Title: Danio rerio Importin-11 (ipo11)

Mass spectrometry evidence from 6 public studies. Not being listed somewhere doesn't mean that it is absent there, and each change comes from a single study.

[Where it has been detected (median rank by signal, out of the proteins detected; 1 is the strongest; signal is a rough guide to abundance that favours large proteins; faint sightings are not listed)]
- gastrointestinal tract: rank 990 of 1700 (1 study)
- embryo: rank 2600 of 5700 (2 studies, 830 to 4300)
- larval trunk: rank 2800 of 6800 (1 study)
- sperm: rank 2700 of 4700 (1 study)
- PAC2 cells: rank 3300 of 6400 (1 study)